**CCT5 – T-complex protein 1 subunit epsilon, Homo sapiens (entries 1 to 268 of 1340)**

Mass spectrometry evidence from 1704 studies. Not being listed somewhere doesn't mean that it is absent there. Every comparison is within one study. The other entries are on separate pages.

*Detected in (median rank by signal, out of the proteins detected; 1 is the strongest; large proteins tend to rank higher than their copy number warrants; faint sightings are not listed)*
RC-K8 cells — rank 24 of 7800 (1 study)
293T cells (Homo sapiens with Severe acute respiratory syndrome coronavirus 2) — rank 25 of 7600 (1 study)
OCI-Ly1 cells — rank 31 of 7900 (1 study)
SNU-423 cells — rank 29 of 6600 (1 study)
Hep3B2.1-7 cells — rank 32 of 6600 (1 study)
mammary epithelial and breast cancer cell lines — rank 26 of 4300 (1 study)
SaOS-2 cells — rank 34 of 7000 (1 study)
NCI-H1568 cells — rank 43 of 7200 (1 study)
giant cell tumor of bone cells — rank 47 of 7000 (1 study)
U1 cells (Homo sapiens with Human immunodeficiency virus 1) — rank 46 of 6400 (1 study)
293T cells — rank 42 of 5400 (2 studies, 24 to 61)
HFFF2 cells (Homo sapiens with Human betaherpesvirus 5) — rank 49 of 6800 (1 study)
osteosarcoma cells — rank 50 of 7100 (1 study)
OECM-1 cells — rank 51 of 6700 (1 study)
cervical squamous cell carcinoma cells — rank 50 of 6300 (1 study)
SNU-C5 cells (Homo sapiens with Escherichia coli) — rank 61 of 9100 (1 study)
SNU-C5 cells — rank 57 of 8000 (1 study)
1321N1 cells — rank 67 of 11000 (1 study)
cultured breast cell line — rank 54 of 6900 (1 study)
HFFF-TERT fibroblasts (Homo sapiens with Human betaherpesvirus 5) — rank 55 of 7000 (2 studies, 40 to 70)
1BR3-hTERT cells — rank 57 of 7400 (1 study)
cancer cell lines — rank 56 of 6900 (2 studies, 34 to 77)
COR-L24 cells — rank 63 of 8500 (1 study)
fibroblasts (Homo sapiens with human cytomegalovirus) — rank 56 of 6600 (1 study)
KBM-7 cells — rank 60 of 7500 (1 study)
renal proximal tubular epithelial cells — rank 60 of 7500 (1 study)
urothelial cells — rank 61 of 7500 (1 study)
HaCaT cells (Homo sapiens with Human alphaherpesvirus 1) — rank 55 of 5800 (1 study)
renal proximal tubular epithelial cells (Homo sapiens with BK polyomavirus) — rank 63 of 7500 (1 study)
SK-N-BE(2) cells (Homo sapiens with Human alphaherpesvirus 3) — rank 55 of 5600 (1 study)
KYSE-270 cells — rank 67 of 8300 (1 study)
urothelial cells (Homo sapiens with BK polyomavirus) — rank 65 of 7500 (1 study)
KM12L4a cells — rank 57 of 5600 (1 study)
LM2 cells — rank 66 of 7400 (1 study)
iPSC-derived neuronal cells — rank 69 of 7600 (1 study)
SeAx cells — rank 47 of 3500 (1 study)
MOLT-4 cells — rank 60 of 5600 (2 studies, 36 to 84)
fibroblasts (Homo sapiens with Murine respirovirus) — rank 69 of 7300 (1 study)
NALM-6 cells — rank 73 of 8100 (1 study)
Huh7 cells (Homo sapiens with Severe acute respiratory syndrome coronavirus 2) — rank 63 of 5900 (2 studies, 52 to 74)
OCI cells — rank 44 of 2900 (1 study)
Ewing sarcoma xenograft tumors (Homo sapiens with Mus musculus) — rank 64 of 5600 (1 study)
A549-hACE2 cells (Homo sapiens with Severe acute respiratory syndrome coronavirus 2) — rank 71 of 6700 (1 study)
LS180 cells — rank 91 of 11000 (1 study)
bladder cancer cell lines — rank 61 of 4900 (1 study)
JJN-3 cells — rank 81 of 8400 (1 study)
HEL92.1.7 cells — rank 69 of 5800 (1 study)
GSC456 glioblastoma stem cells — rank 76 of 7000 (1 study)
embryonic stem cells — rank 78 of 7100 (6 studies, 17 to 320)
GP2d cells — rank 73 of 6200 (1 study)
WM-266-4 cells — rank 46 of 2500 (1 study)
HLE-B3 cells — rank 64 of 4600 (1 study)
THP-1 macrophages (Homo sapiens with Vaccinia virus) — rank 81 of 7200 (1 study)
SIG-M5 cells — rank 73 of 5800 (1 study)
A549 cells (Homo sapiens with Simian adenovirus Y25 with Severe acute respiratory syndrome coronavirus 2) — rank 77 of 6400 (1 study)
LM3 cells — rank 70 of 5300 (1 study)
A549-hACE2 cells — rank 79 of 6700 (1 study)
MD55A3 cells — rank 85 of 7700 (1 study)
mesangial cells — rank 81 of 6800 (1 study)
luminal progenitor cells — rank 75 of 5800 (1 study)
HFFF-TERT fibroblasts (Homo sapiens with Vaccinia virus) — rank 83 of 6900 (2 studies, 56 to 110)
HFFF-TERT fibroblasts — rank 84 of 6900 (2 studies, 57 to 110)
GAMG cells — rank 84 of 7000 (2 studies, 77 to 92)
HCT116 cells — rank 72 of 5100 (34 studies, middle half 54 to 110)
K029A cells — rank 83 of 6600 (1 study)
HUVEC-CS cells — rank 79 of 5900 (1 study)
Huh7 cells (Homo sapiens with SARS coronavirus) — rank 83 of 6500 (1 study)
ovarian clear cell carcinoma cells — rank 81 of 6100 (1 study)
H1792 cells — rank 56 of 2900 (1 study)
kidney tubular epithelial cells — rank 100 of 9200 (1 study)
iPSC-derived neural cells — rank 96 of 8300 (1 study)
MDA-MB-231-LM2 cells — rank 79 of 5600 (1 study)
UM-UC-3 cells — rank 68 of 4100 (2 studies, 64 to 73)
THP-1 cells (Homo sapiens with Semliki Forest virus) — rank 75 of 4900 (1 study)
LS1034 cells — rank 98 of 7900 (1 study)
MRC-5 cells (Homo sapiens with Simian adenovirus Y25 with Severe acute respiratory syndrome coronavirus 2) — rank 85 of 5900 (1 study)
Panc 10.05 cells — rank 82 of 5500 (1 study)
Jurkat cells — rank 78 of 5000 (20 studies, middle half 28 to 150)
MCF7 and T47D cells — rank 96 of 7400 (1 study)
HFFF-TERT fibroblasts (Homo sapiens with human cytomegalovirus) — rank 85 of 5800 (1 study)
TEX cells — rank 92 of 6800 (1 study)
ERα-CALUX cells — rank 77 of 4700 (1 study)
osteoblasts — rank 96 of 7100 (1 study)
ME-1 cells — rank 87 of 5800 (1 study)
EOL-1 cells — rank 88 of 5900 (1 study)
WPMY-1 cells — rank 65 of 3100 (1 study)
Caco-2 cells (Homo sapiens with Severe acute respiratory syndrome coronavirus 2) — rank 84 of 5100 (4 studies, 45 to 100)
PL-21 cells — rank 90 of 5700 (1 study)
PLB-985 cells — rank 92 of 5900 (1 study)
RD cells (Homo sapiens with Enterovirus A71) — rank 61 of 2600 (1 study)
NB4 cells — rank 85 of 4900 (2 studies, 76 to 94)
cultured cancer cells — rank 110 of 8300 (1 study)
Patu-T cells — rank 64 of 2800 (1 study)
DKFZ-BT40 cells — rank 92 of 5600 (1 study)
OV81.2 cells — rank 100 of 7200 (1 study)
SD-1 cells — rank 93 of 5700 (1 study)
pericytes — rank 100 of 6500 (1 study)
tumor pericytes — rank 93 of 5600 (1 study)
H9 embryonic stem cells — rank 84 of 4600 (1 study)
RKO cells — rank 91 of 5200 (9 studies, middle half 68 to 110)
embryoid bodies — rank 110 of 7200 (1 study)
HAP1 cells — rank 110 of 7000 (12 studies, middle half 54 to 180)
HK-2 cells (Homo sapiens with Severe acute respiratory syndrome coronavirus 2) — rank 83 of 4300 (1 study)
urothelial tumor cells — rank 77 of 3700 (1 study)
WM239A cells — rank 110 of 7200 (1 study)
OCI-AML5 cells — rank 97 of 5900 (1 study)
B-ALL cells — rank 54 of 1800 (1 study)
SCaBER cells — rank 93 of 5400 (1 study)
naive pluripotent stem cells — rank 83 of 4300 (1 study)
WaGa cells (Homo sapiens with Merkel cell polyomavirus) — rank 82 of 4200 (1 study)
H4 neuroglioma cells — rank 75 of 3500 (1 study)
C1R cells — rank 61 of 2200 (1 study)
OKF6/TERT1 cells — rank 83 of 4100 (1 study)
MKL-1 cells (Homo sapiens with Merkel cell polyomavirus) — rank 81 of 3900 (1 study)
AC16 cells (Homo sapiens with Severe acute respiratory syndrome coronavirus 2) — rank 86 of 4400 (1 study)
Ewing sarcoma cells — rank 110 of 7300 (1 study)
SKOV3-IP1 cells — rank 100 of 6300 (1 study)
lymphoblastoid cells — rank 80 of 3600 (2 studies, 67 to 92)
KG-1 cells — rank 100 of 6000 (1 study)
oocytes — rank 58 of 1900 (1 study)
BT-549 cells — rank 100 of 5900 (4 studies, 82 to 290)
A673 cells — rank 100 of 5900 (2 studies, 37 to 170)
TT cells — rank 120 of 8100 (1 study)
SU.86.86 cells — rank 120 of 7900 (1 study)
A549-ACE2 cells (Homo sapiens with Severe acute respiratory syndrome coronavirus 2) — rank 100 of 5700 (3 studies, 87 to 410)
A549-ACE2 cells — rank 100 of 5700 (3 studies, 81 to 380)
KARPAS-45 cells — rank 78 of 3400 (1 study)
A431/CCKBR cells — rank 81 of 3500 (1 study)
A375 cells — rank 100 of 5500 (15 studies, middle half 78 to 220)
lymphoma cell lines — rank 130 of 9100 (1 study)
Expi293F cells — rank 82 of 3400 (1 study)
germinal vesicle oocytes — rank 110 of 6000 (1 study)
HL-60 cells — rank 96 of 4600 (6 studies, 64 to 290)
HCCLM3 cells — rank 110 of 5800 (1 study)
Kasumi-1 cells — rank 96 of 4500 (3 studies, 69 to 270)
OSU-CLL cells — rank 42 of 840 (1 study)
JeKo-1 cells — rank 110 of 5500 (1 study)
bone marrow mesenchymal progenitor cells — rank 86 of 3500 (1 study)
pericytes (Homo sapiens with Human immunodeficiency virus 1 with Severe acute respiratory syndrome coronavirus 2) — rank 120 of 6500 (1 study)
HEK293T cells — rank 100 of 4900 (49 studies, middle half 67 to 180)
NCI-H929 cells — rank 140 of 8500 (1 study)
LNCaP-abl cells — rank 64 of 1900 (1 study)
SK-N-SH cells (Homo sapiens with Severe acute respiratory syndrome coronavirus 2) — rank 100 of 4600 (1 study)
low-grade serous ovarian cancer cells — rank 87 of 3400 (1 study)
MDA-MB-468 cells — rank 110 of 5600 (5 studies, 66 to 190)
QBI-293 cells — rank 120 of 7000 (1 study)
NCI-H1650 cells — rank 87 of 3300 (1 study)
SW620 cells — rank 110 of 5000 (6 studies, 81 to 370)
colorectal cancer organoids — rank 100 of 4600 (4 studies, 41 to 320)
MRC-5 cells — rank 90 of 3500 (3 studies, 89 to 330)
NT2-D1 cells — rank 110 of 4800 (1 study)
SiHa cells (Homo sapiens with Human papillomavirus type 16) — rank 97 of 3900 (1 study)
HFFF2 cells — rank 130 of 6700 (1 study)
N/TERT keratinocytes — rank 110 of 4700 (1 study)
U2OS cells — rank 110 of 4800 (20 studies, middle half 64 to 170)
2-cell embryo — rank 120 of 6100 (1 study)
PeTa cells — rank 97 of 3700 (1 study)
Ramos cells — rank 110 of 4500 (5 studies, 56 to 280)
pericytes (Homo sapiens with Severe acute respiratory syndrome coronavirus 2) — rank 130 of 6500 (1 study)
D283 Med cells — rank 160 of 9600 (1 study)
UT-7 cells — rank 120 of 5900 (1 study)
SK-MEL-147 cells — rank 140 of 8000 (1 study)
pancreatic duct-like organoids — rank 120 of 5200 (2 studies, 83 to 150)
HEK293T cells (Homo sapiens with Severe acute respiratory syndrome coronavirus 2) — rank 120 of 5200 (1 study)
P12-ICHIKAWA cells — rank 95 of 3300 (1 study)
SW480 cells — rank 130 of 6500 (9 studies, middle half 88 to 250)
KG-1a cells — rank 130 of 6000 (1 study)
SUM159PT cells — rank 120 of 5600 (6 studies, 99 to 200)
HBEC3-KT cells — rank 110 of 4600 (1 study)
DLD-1 cells — rank 100 of 3800 (9 studies, middle half 78 to 200)
cortical organoids — rank 120 of 4800 (5 studies, 68 to 140)
differentiated neural progenitor cells — rank 130 of 5900 (1 study)
Hs 578T cells — rank 130 of 5600 (2 studies, 100 to 150)
gastric cancer cell lines — rank 150 of 7500 (1 study)
Huh7 cells (Homo sapiens with MERS coronavirus) — rank 140 of 6900 (1 study)
NCI-H838 cells — rank 95 of 3100 (1 study)
HEK293 Flp-In cells — rank 160 of 8400 (1 study)
PANC-1 cells — rank 120 of 5300 (9 studies, middle half 120 to 210)
hTERT RPE-1 cells — rank 140 of 7100 (3 studies, 67 to 240)
low-grade serous ovarian carcinoma cell lines — rank 130 of 5500 (1 study)
retinal pigment epithelium — rank 140 of 7100 (1 study)
MOLT-16 cells — rank 100 of 3400 (1 study)
prostate cancer organoids — rank 150 of 7100 (1 study)
colon cancer cells — rank 140 of 6100 (1 study)
Flp-In 293 cells — rank 150 of 7700 (1 study)
PEER cells — rank 100 of 3400 (1 study)
SET-2 cells — rank 140 of 5900 (1 study)
RS4;11 cells — rank 130 of 5800 (1 study)
reticulocytes — rank 60 of 1200 (1 study)
CD34+ hematopoietic stem/progenitor cells — rank 150 of 7000 (1 study)
HMy2.C1R cells — rank 160 of 7700 (1 study)
intestinal epithelial cell monolayers — rank 130 of 5500 (1 study)
A431 cells — rank 140 of 6200 (4 studies, 100 to 220)
BxPC-3 cells — rank 100 of 3300 (3 studies, 100 to 110)
Calu-3 cells (Homo sapiens with Severe acute respiratory syndrome coronavirus 2) — rank 150 of 7400 (4 studies, 46 to 310)
SW480 and SW620 cells — rank 110 of 3700 (1 study)
activated CD4+ T cells — rank 100 of 3400 (1 study)
pancreatic neuroendocrine neoplasm — rank 150 of 7000 (1 study)
fibroblasts (Homo sapiens with Human betaherpesvirus 5) — rank 150 of 6900 (1 study)
MFM223 and MDA-MB-231 cells — rank 150 of 6900 (1 study)
urothelial tumoroids — rank 110 of 3800 (1 study)
synovial membrane — rank 150 of 7000 (1 study)
placenta barrier model — rank 160 of 7000 (1 study)
HEK293 cells — rank 130 of 5300 (54 studies, middle half 72 to 220)
iPSC-derived retinal pigment epithelium — rank 160 of 7600 (1 study)
bone marrow stromal stem cells — rank 110 of 3700 (1 study)
enteroids — rank 150 of 6300 (1 study)
MKN cells — rank 88 of 2200 (1 study)
pluripotent stem cell-derived neurons — rank 120 of 4100 (1 study)
MOLM-13 cells — rank 130 of 4800 (4 studies, 95 to 340)
pleura — rank 140 of 5500 (1 study)
A549 cells (Homo sapiens with Influenza B virus) — rank 140 of 5300 (1 study)
OVCAR-8 cells — rank 150 of 6000 (3 studies, 49 to 440)
Flp-In T-REx 293 cells — rank 170 of 8300 (1 study)
DAOY cells — rank 150 of 5900 (2 studies, 83 to 210)
A549 cells (Homo sapiens with Severe acute respiratory syndrome coronavirus 2) — rank 120 of 4100 (4 studies, 92 to 290)
liver sinusoidal endothelial cells — rank 160 of 6800 (1 study)
SKM-1 cells — rank 150 of 6000 (1 study)
LNCaP AI cells — rank 160 of 6700 (1 study)
iPSC-derived cardiac cells — rank 160 of 6800 (1 study)
iPSC-derived myoblasts — rank 150 of 5700 (1 study)
ALL-SIL cells — rank 110 of 3300 (1 study)
valve interstitial cells — rank 170 of 7600 (1 study)
MIA PaCa-2 cells — rank 140 of 5100 (13 studies, middle half 110 to 290)
iPSC-derived astrocytes (Homo sapiens with JC polyomavirus) — rank 170 of 7600 (1 study)
A549 cells (Homo sapiens with Human adenovirus C serotype 5) — rank 150 of 5600 (1 study)
THP-1 macrophages — rank 130 of 4000 (10 studies, middle half 110 to 220)
SUIT-2 cells — rank 96 of 2300 (2 studies, 92 to 100)
iPSC-derived midbrain progenitor cells — rank 160 of 6700 (1 study)
HT-1080 cells — rank 140 of 5000 (5 studies, 70 to 300)
melanoma — rank 170 of 7300 (3 studies, 170 to 1100)
2102Ep cells — rank 120 of 3200 (1 study)
MEL202 R625G-DEG cells — rank 180 of 7900 (1 study)
A1847 cells — rank 140 of 4400 (1 study)
lentoid bodies — rank 190 of 8700 (1 study)
SK-N-SH cells — rank 120 of 3300 (1 study)
BLM cells — rank 180 of 7700 (1 study)
HPNE cells — rank 140 of 4900 (1 study)
midbrain organoids — rank 140 of 4400 (2 studies, 110 to 160)
A-498 cells — rank 150 of 5300 (2 studies, 120 to 180)
U-937 cells — rank 140 of 4900 (7 studies, 31 to 560)
BJ fibroblasts — rank 100 of 2500 (1 study)
SK-N-SH cells (Homo sapiens with Japanese encephalitis virus) — rank 120 of 3200 (1 study)
bone marrow mesenchymal stem cells — rank 130 of 4000 (3 studies, 56 to 640)
ARPE-19 cells — rank 170 of 6600 (2 studies, 160 to 180)
K562 cells — rank 160 of 5900 (24 studies, middle half 120 to 200)
T47D cells — rank 140 of 4300 (8 studies, middle half 100 to 290)
C-28/I2 cells — rank 130 of 3800 (1 study)
epithelial cells — rank 120 of 2900 (1 study)
786-O cells — rank 88 of 1600 (3 studies, 63 to 130)
SK-N-SH cells (Homo sapiens with West Nile virus) — rank 120 of 3200 (1 study)
astrocytes (Homo sapiens with Severe acute respiratory syndrome coronavirus 2) — rank 160 of 5600 (1 study)
SK-MEL-28 cells — rank 180 of 7000 (2 studies, 100 to 260)
Ishikawa cells — rank 160 of 5400 (2 studies, 110 to 210)
BJ-5ta cells — rank 180 of 6400 (1 study)
THP-1 cells — rank 150 of 4400 (19 studies, middle half 110 to 270)
hippocampal graft (Homo sapiens with Mus musculus) — rank 190 of 7600 (1 study)
CD4+CCR6+ T cells — rank 160 of 5000 (1 study)
HPB-ALL cells — rank 130 of 3200 (1 study)
Caki-1 cells — rank 110 of 2200 (3 studies, 85 to 140)
BT40 cells — rank 150 of 4600 (1 study)
THP-1 cells (Homo sapiens with Mycobacterium marinum) — rank 120 of 3100 (1 study)
pancreatic cancer cell lines — rank 130 of 3500 (1 study)
SF188 cells — rank 120 of 2800 (1 study)
T-REx-293 cells — rank 190 of 7100 (2 studies, 59 to 320)
induced pluripotent stem cells — rank 190 of 7000 (20 studies, middle half 140 to 260)
MelJuSo cells — rank 160 of 5000 (2 studies, 100 to 220)
NUGC cells — rank 110 of 2200 (1 study)